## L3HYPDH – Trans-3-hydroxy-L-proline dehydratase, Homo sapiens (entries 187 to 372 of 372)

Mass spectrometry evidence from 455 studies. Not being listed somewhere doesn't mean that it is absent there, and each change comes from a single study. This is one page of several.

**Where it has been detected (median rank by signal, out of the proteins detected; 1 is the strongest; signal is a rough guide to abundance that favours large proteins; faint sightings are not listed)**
- pancreas; rank 3400 of 6400 (1 study)
- UM-UC-3 cells; rank 3100 of 5200 (1 study)
- LPS141 cells; rank 3500 of 6600 (1 study)
- mobilized peripheral blood CD34+ cells; rank 3900 of 8300 (1 study)
- monocyte-derived macrophages; rank 3300 of 5800 (1 study)
- ES-2 cells; rank 3000 of 4800 (1 study)
- hepatocytes; rank 2900 of 4500 (3 studies, 2800 to 3400)
- Caco-2 cells (Homo sapiens with Severe acute respiratory syndrome coronavirus 2); rank 3000 of 4900 (1 study)
- Huh7 cells; rank 4300 of 9800 (3 studies, 3600 to 5000)
- THP-1 cells; rank 3400 of 6200 (6 studies, 1900 to 4300)
- peripheral blood mononuclear cells; rank 3600 of 6600 (1 study)
- left atrium; rank 3200 of 5300 (1 study)
- HFFF-TERT fibroblasts (Homo sapiens with human cytomegalovirus); rank 3400 of 5800 (1 study)
- metastatic pancreatic ductal adenocarcinoma tumor; rank 3700 of 7000 (1 study)
- giant cell tumor of bone cells; rank 3700 of 7000 (1 study)
- midbrain organoids; rank 3500 of 6300 (1 study)
- entorhinal cortex; rank 3100 of 4800 (1 study)
- HEK293T cells; rank 3800 of 7100 (16 studies, middle half 2800 to 4000)
- brain microvascular endothelial cells; rank 3300 of 5300 (3 studies, 2600 to 4400)
- MOLM-13 cells; rank 3700 of 6600 (2 studies, 2500 to 4800)
- SEM cells; rank 4100 of 8100 (1 study)
- ovarian clear cell carcinoma cells; rank 3500 of 6100 (1 study)
- A1847 cells; rank 3000 of 4400 (1 study)
- bladder cancer cell lines; rank 3200 of 4900 (1 study)
- substantia nigra; rank 3300 of 5200 (1 study)
- SK-N-SH cells (Homo sapiens with Severe acute respiratory syndrome coronavirus 2); rank 3100 of 4600 (1 study)
- pancreatic cancer cells; rank 3900 of 7000 (2 studies, 2900 to 4800)
- cancer-associated fibroblasts; rank 3800 of 6700 (2 studies)
- astrocytes; rank 3200 of 4800 (2 studies, 2700 to 3700)
- JHOC-5 cells; rank 3800 of 6900 (2 studies, 3500 to 4200)
- iPSC-derived cardiomyocytes; rank 3700 of 6300 (2 studies, 3300 to 4100)
- aortic smooth muscle cells; rank 3400 of 5300 (1 study)
- SU.86.86 cells; rank 4200 of 7900 (1 study)
- MV4-11 cells; rank 4000 of 7400 (3 studies, 3200 to 4500)
- THP-1 macrophages (Homo sapiens with Vaccinia virus); rank 4000 of 7200 (1 study)
- SW1990 cells; rank 3900 of 7000 (1 study)
- head and neck squamous cell carcinoma tumor; rank 4500 of 9200 (1 study)
- prefrontal cortex; rank 4400 of 8500 (1 study)
- A549 cells (Homo sapiens with Human adenovirus C serotype 5); rank 3600 of 5600 (1 study)
- cardiac organoids; rank 3400 of 5200 (2 studies, 2600 to 4200)
- MDA-MB-231 cells; rank 3600 of 5700 (5 studies, 2700 to 4900)
- A549 cells (Homo sapiens with Influenza A virus); rank 4400 of 8600 (3 studies, 2300 to 4500)
- GAMG cells; rank 4200 of 7400 (1 study)
- K562 cells; rank 4000 of 6500 (14 studies, middle half 3500 to 4500)
- fibroblasts (Homo sapiens with Human betaherpesvirus 5); rank 4100 of 6900 (1 study)
- liver metastasis; rank 4200 of 7000 (1 study)
- ovarian tumor; rank 4500 of 8100 (2 studies, 4300 to 4700)
- THP-1 macrophages; rank 3700 of 5500 (3 studies, 3400 to 3900)
- HFFF2 cells; rank 4100 of 6700 (1 study)
- AC16 cells; rank 4000 of 6500 (2 studies, 3600 to 4400)
- retinal pigment epithelium; rank 4200 of 7100 (1 study)
- MDA-MB-231-LM2 cells; rank 3700 of 5600 (1 study)
- A-498 cells; rank 4300 of 7400 (1 study)
- HepG2 cells; rank 4600 of 8200 (9 studies, middle half 3700 to 4800)
- Calu-3 cells (Homo sapiens with Severe acute respiratory syndrome coronavirus 2); rank 4400 of 7500 (2 studies, 4000 to 4800)
- T47D cells; rank 3800 of 5600 (1 study)
- H441 cells; rank 4500 of 7700 (2 studies, 4200 to 4800)
- MIA PaCa-2 cells; rank 4400 of 7300 (2 studies, 3400 to 5400)
- pluripotent stem cells; rank 3900 of 5600 (1 study)
- induced pluripotent stem cells; rank 4600 of 7900 (3 studies, 4500 to 5000)
- melanoma; rank 4500 of 7300 (1 study)
- HFFF-TERT fibroblasts; rank 4300 of 6900 (2 studies, 3600 to 5000)
- SaOS-2 cells; rank 4400 of 7000 (1 study)
- hepatic stellate cells; rank 4200 of 6400 (1 study)
- liver spheroids; rank 4100 of 5900 (1 study)
- renal proximal tubular epithelial cells (Homo sapiens with BK polyomavirus); rank 4600 of 7500 (1 study)
- A375 cells; rank 4200 of 6200 (7 studies, 2600 to 5100)
- HaCaT cells; rank 5000 of 9000 (2 studies, 4900 to 5100)
- H1299 cells; rank 4600 of 7500 (2 studies, 4200 to 5000)
- renal proximal tubular epithelial cells; rank 4600 of 7500 (1 study)
- HFFF-TERT fibroblasts (Homo sapiens with Vaccinia virus); rank 4500 of 6900 (2 studies, 3800 to 5100)
- 1BR3-hTERT cells; rank 4600 of 7400 (1 study)
- iPSC-derived microglia; rank 4400 of 6700 (2 studies, 4200 to 4700)
- skin tumor; rank 4300 of 6500 (1 study)
- cancer cell lines; rank 4500 of 6600 (1 study)
- Flp-In 293 cells; rank 4800 of 7700 (1 study)
- foreskin fibroblasts; rank 5300 of 9000 (1 study)
- A549-hACE2 cells (Homo sapiens with Severe acute respiratory syndrome coronavirus 2); rank 4600 of 6700 (1 study)
- MCF7 cells; rank 5100 of 7700 (4 studies, 4200 to 5300)
- embryonic stem cells; rank 5500 of 9000 (1 study)
- HEK293 Flp-In cells; rank 5300 of 8400 (1 study)
- OV81.2 cells; rank 4900 of 7200 (1 study)
- T-REx-293 cells; rank 5500 of 8900 (1 study)
- MCF10A cells; rank 5000 of 7400 (3 studies, 3500 to 6300)
- SK-N-BE(2) cells; rank 5100 of 7600 (1 study)
- embryoid bodies; rank 5600 of 9000 (1 study)
- colorectal tumor; rank 6100 of 10000 (1 study)
- 1321N1 cells; rank 6800 of 11000 (1 study)
- LS180 cells; rank 7100 of 11000 (1 study)

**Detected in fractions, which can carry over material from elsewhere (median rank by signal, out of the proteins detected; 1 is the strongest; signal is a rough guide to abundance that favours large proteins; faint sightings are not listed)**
- iPSC-derived astrocytes, extracellular vesicles; rank 950 of 3600 (1 study)
- fibroblasts, cytosol (Homo sapiens with Murine respirovirus); rank 1600 of 5900 (1 study)
- fibroblasts, cytosol; rank 1700 of 6100 (1 study)

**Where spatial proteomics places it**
- cytosol; U2OS cells, HEK293 cells, SGBS adipocytes, SGBS preadipocytes, iPSC-CMs, A549 cells

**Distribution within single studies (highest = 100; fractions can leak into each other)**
- thyroid cancer cells 100, soft tissue cancer cell lines 72, pleura cancer cell lines 68, central nervous system cancer cell lines 61, down to large intestine cancer cell lines 12
- BT-549 cells 100, HCC1937 cells 36, HCC1187 cells 35, HCC1569 cells 34, down to HCC1954 cells 24
- CAL-51 cells 100, HCC1143 cells 87, MDA-MB-157 cells 76, HCC38 cells 72, down to BT-20 cells 41
- BT-549 cells 100, MDA-MB-231 cells 65, HCC2157 cells 37, SUM185PE cells 35, down to HCC1599 cells 30
- RPMI-7951 cells 100, SK-MEL-3 cells 63, A375 cells 58, G-361 cells 26, down to SK-MEL-1 cells 3
- Kasumi-10 cells 100, TANOUE cells 73, SEM cells 63, PEER cells 50, down to P30-OHKUBO cells 12
- SU.86.86 cells 100, KYSE-270 cells 2
- HUVEC 100, iPSC-derived endothelial cells 67, induced pluripotent stem cells 5
- SK-N-AS cells 100, HEK293T cells 43, CAL-33 cells 7, Jurkat cells 6
- SNU-387 cells 100, SNU-182 cells 77, HuH-1 cells 58, Hep3B cells 35, down to HuH-6 cells 3
- NCI-H1975 cells 100, BLM cells 73, SK-MEL-2 cells 66, LPS141 cells 64, down to A431 cells 17
- PANC-1 cells 100, AsPC-1 cells 50, SW1990 cells 34, MIA PaCa-2 cells 8, down to Panc 10.05 cells 1
- SNU-387 cells 100, SNU-182 cells 78, HuH-1 cells 59, Hep3B cells 36, down to Huh-6 cells 3

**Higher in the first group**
- riboflavin-deficient vs 1 µM riboflavin medium, 144 h, in human A375 melanoma cells: 1.8x (n=5)
- doxycycline-induced EWSR1-FLI1 knockdown vs untreated, in human A673 Ewing sarcoma cells with doxycycline-inducible EWSR1-FLI1 shRNA: 1.6x (n=3)
- BT-549 triple-negative breast cancer cells vs non-tumorigenic MCF-10A cells, in human BT-549 breast cancer cells vs human MCF-10A breast epithelial cells: 4.7x (n=9)
- SARS-CoV-2 infection (24 h) vs mock, in human Calu-3 cells: 1.6x (n=3)
- alpha variant SARS-CoV-2 (7 days) vs not infected, in human Calu-3 lung adenocarcinoma cells: 1.4x (n=3)
- STM METTL3 inhibitor vs DMSO, in secreted proteins in conditioned medium of cultured human cells: 1.4x (n=4)
- doxycycline-induced EWSR1-FLI1 knockdown vs untreated, in human EW-7 Ewing sarcoma cells with doxycycline-inducible EWSR1-FLI1 shRNA: 1.6x (n=3)
- IFNα2a vs untreated, in USP18 knockout, in human HAP1 cells: 1.6x (n=3)
- gefitinib-resistant HCC827/GR vs parental HCC827, in human HCC827 lung adenocarcinoma cells: 3.9x (n=3)
- MRPS27 knockout vs wild type, in human HEK293 cells: 1.8x (n=4)
- PSTK knockout vs wild type, both treated with BSO, in human HT-1080 cells: 1.5x (n=5)
- Inflachromene (5 days) vs untreated, in proliferative early-passage human IMR90 lung fibroblasts: 1.9x (n=3)
- serum starvation (0.01% FBS, 1 day) vs complete medium, in proliferative early-passage human IMR90 lung fibroblasts: 1.6x (n=3)
- day 60 vs day 5 of maturation, cTnC D65A mutant, in human iPSC-derived cardiomyocytes: 4.5x (n=3)
- iPSC-derived endothelial cells (day 21) vs undifferentiated iPSCs, in human iPSC-derived endothelial cells vs human induced pluripotent stem cells: 15x (n=3)
- passage 0 vs day 17 of differentiation, in human induced pluripotent stem cells differentiated into keratinocytes in culture: 2.2x (n=5)
- differentiation day 3 (72 h) vs proliferating myoblasts (day -1), in immortalized human KM155C25 skeletal muscle satellite cells: 1.4x (n=3)
- differentiation day 4 (96 h) vs proliferating myoblasts (day -1), in immortalized human KM155C25 skeletal muscle satellite cells: 1.5x (n=3)
- TGF-β1 (10 days) vs untreated, in human MCF10A cells: 1.6x (n=2)
- FGF4 (24 h) vs control, in human MCF-7 breast cancer cells: quantified only in FGF4 24 h (n=3)
- STARD7 shRNA knockdown vs control shRNA, in human MCF7 breast cancer cells: 1.6x (n=3)
- tamoxifen-resistant (TAMR) vs parental, both serum-starved and unstimulated, in human MCF7 breast cancer cells: 2x (n=3)
- tamoxifen-resistant (TAMR) cells with 4-hydroxytamoxifen vs parental cells in normal medium, in human MCF7 breast cancer cells: 2.7x (n=3)
- palbociclib (7 days) vs DMSO, in serum-containing medium, in human MDA-MB-231 breast cancer cells: 1.5x (n=2)
- palbociclib (7 days) vs DMSO, serum-free medium for the last 24 h, in human MDA-MB-231 breast cancer cells: 1.5x (n=3)
- hydroxychloroquine vs water control, in human MIA PaCa-2 pancreatic cancer cells: quantified only in HCQ (n=3)
- IFN-γ (48 h) vs no IFN-γ, both with negative control siRNA, in human NCI-H1944 lung adenocarcinoma cells: 1.5x (n=3)
- IFN-γ (48 h) vs no IFN-γ, both with PTP4A1 siRNA, in human NCI-H1944 lung adenocarcinoma cells: 1.3x (n=3)
- long-term zinc treatment vs untreated, in human PC-3 prostate cancer cells: 2x (n=3)
- PC3 prostate cancer cells vs benign RWPE-1 cells, both in MEM, in human PC3 prostate cancer cells vs human RWPE-1 benign prostate epithelial cells: 3.4x (n=3)
- palbociclib 6 days vs 2 days, in human RPE1 cells arrested in G1 with palbociclib: 1.3x (n=3)
- heterozygous USP7 knockout vs wild type, undifferentiated, in human SH-SY5Y neuroblastoma cells: 1.6x (n=3)
- early-onset Alzheimer's disease vs age-matched cognitively unimpaired younger controls, in post-mortem middle temporal lobe grey matter from human donors: 2.2x (n=11)
- late-onset Alzheimer's disease vs age-matched cognitively unimpaired older controls, in post-mortem middle temporal lobe grey matter from human donors: 1.6x (n=31)
- DON plus prostratin vs untreated, in human U1 promonocytic cells latently infected with HIV-1: 1.5x (n=3)
- DON vs untreated, in human U937 promonocytic cells: 1.3x (n=3)
- DON plus prostratin vs untreated, in human U937 promonocytic cells: 1.5x (n=3)

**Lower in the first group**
- 22Rv1 prostate cancer cells vs benign RWPE-1 cells, both in MEM, in human 22Rv1 prostate cancer cells vs human RWPE-1 benign prostate epithelial cells: quantified only in RWPE-1 MEM (n=3)
- BRAF-inhibitor-resistant A375R vs parental A375, both DMSO-treated, in BRAF-inhibitor-resistant human A375R melanoma cells selected with PLX4032 vs human A375 melanoma cells: 1.6x (n=4)
- 3D culture vs 2D adherent culture, control shGFP cells, in human A673 Ewing sarcoma cells: 1.4x (n=3)
- adrenocortical tumour vs normal adrenal tissue, in adrenal gland tissue from children: 1.7x (n=32)
- HIV-1 and SARS-CoV-2 co-infection vs mock, in primary human brain astrocytes cultured from healthy cortical tissue: 1.6x (n=3)
- triple-negative breast tumor vs matched adjacent non-tumor tissue, in surgically resected breast tissue from patients with triple-negative breast cancer: 2.1x (n=9)
- 1% O2 vs 20% O2 for 7 days, in primary human coronary artery endothelial cells cultured for 7 days: 1.5x (n=5)
- FBL knockdown vs scrambled control, 48 h, in cultured human cells: 1.5x (n=3)
- 60 days of differentiation vs undifferentiated stem cells, in human neocortex-derived neuroepithelial stem cell cultures: 1.5x (n=3)
- 90 days of differentiation vs undifferentiated stem cells, in human neocortex-derived neuroepithelial stem cell cultures: 1.5x (n=3)
- L444P GCase overexpression vs empty vector, in human Flp-In T-REx HEK293 cells inducibly expressing V5-FLAG-tagged GCase or empty vector: 1.3x (n=2)
- COX6B1 knockout vs wild type, in human HEK293 cells: 2.7x (n=3)
- ATP5F1B knockout vs wild type, in human HEK293 cells: 2.3x (n=3)
- chronic heat stress 39 °C for 4 days vs 37 °C, wild type, in human HEK293T cells: 2.1x (n=3)
- chronic heat stress 39 °C for 4 days vs 37 °C, Hsp90β knockout, in human HEK293T cells: 1.6x (n=3)
- MG132 (from 2 h after infection) vs no MG132, in vaccinia virus infection at 12 h, in human HFFF-TERT fibroblasts: 1.3x (n=3)
- Torin2 (24 h) vs DMSO, in human HMC3 microglial cells: 2.8x (n=3)
- day 2 vs day 0 of neuronal differentiation, in H9 human embryonic stem cells differentiating into induced neurons by NGN2 induction: 1.3x (n=2)
- day 4 vs day 0 of neuronal differentiation, in H9 human embryonic stem cells differentiating into induced neurons by NGN2 induction: 1.7x (n=2)
- day 6 vs day 0 of neuronal differentiation, in H9 human embryonic stem cells differentiating into induced neurons by NGN2 induction: 2x (n=2)
- day 8 vs day 0 of neuronal differentiation, in H9 human embryonic stem cells differentiating into induced neurons by NGN2 induction: 2.6x (n=2); this study has 2 more such comparisons
- iPSC 201B7 vs parental dermal fibroblasts, in human induced pluripotent stem cells 201B7 vs human dermal fibroblasts HDF1388 in culture: 5.3x (n=3)
- aneurysm tissue without thrombus vs control aorta, in infrarenal abdominal aorta tissue from human adults: 2.5x (n=5)
- day 3 of neuronal differentiation vs undifferentiated iPSCs, in human KOLF2.1J iPSCs differentiated into neurons in culture: 2.1x (n=5)
- LIN28A overexpression vs empty vector, in human K562 cells stably transduced with a lentiviral vector: 1.3x (n=3)
- chromophobe renal cell carcinoma tumour vs adjacent healthy kidney tissue, in adjacent non-tumour kidney tissue from patients with chromophobe renal cell carcinoma: quantified only in healthy kidney (n=10)
- hepatocellular carcinoma tumor vs adjacent non-tumor tissue, in liver tissue from patients with hepatocellular carcinoma: 1.7x (n=124)
- long-term estrogen deprivation vs parental regular medium, in human MCF7 breast cancer cells: 1.5x (n=3)
- 5 uM brequinar (24 h) vs DMSO, in human PaTu-8902 pancreatic cancer cells: 1.3x (n=3)
- day 18 vs day 0 of neuronal induction, 3D culture, in human ReNcell neural stem cells differentiated into neurons: 1.3x (n=2)
- differentiated vs undifferentiated, wild type, in human SH-SY5Y neuroblastoma cells: 3.2x (n=3)
- CDS2 knockout vs control sgRNA, in human SK-MEL-2 melanoma cells: 1.5x (n=4)
- MZ1-resistant vs parental, in human SUM159 breast cancer cells: 2.3x (n=4)
- 10 µM L41 (72 h) vs untreated, in human U251 glioblastoma cells: 1.9x (n=3)
- 10 µM ALGERNON (72 h) vs untreated, in human U251 glioblastoma cells: 1.8x (n=3)

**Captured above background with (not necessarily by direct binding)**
- PRICKLE2 miniTurboID vs miniTurboID alone, in streptavidin pull-downs of biotinylated proteins from human HEK293 T-REx cells expressing miniTurboID-V5: 4.9x (n=5)
- PRICKLE3 miniTurboID vs miniTurboID alone, in streptavidin pull-downs of biotinylated proteins from human HEK293 T-REx cells expressing miniTurboID-V5: 3.3x (n=5)

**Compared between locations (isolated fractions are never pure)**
- primary adipocytes vs stromal vascular fraction, in Homo sapiens: 1.7x higher (n=7)
- isolated cerebral vessels vs bulk cortical tissue, in cortical brain tissue of healthy adult humans: 5.2x lower (n=4)
- HepG2 cells vs PH5CH hepatocytes, in Homo sapiens: 1.9x lower (n=3)
- HUVECs vs iPSCs, in Homo sapiens: 17x higher (n=3)
- hiPS cells vs HEK293 cells, both carrying inducible KRAB-dCas9, in Homo sapiens: 4.4x lower (n=3)

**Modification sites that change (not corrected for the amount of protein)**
- K208 acetylation (Q96EM0): HDAC3 knockout with catalytically inactive HDAC3 vs wild type, in human HAP1 cells: 1.5x lower (n=3)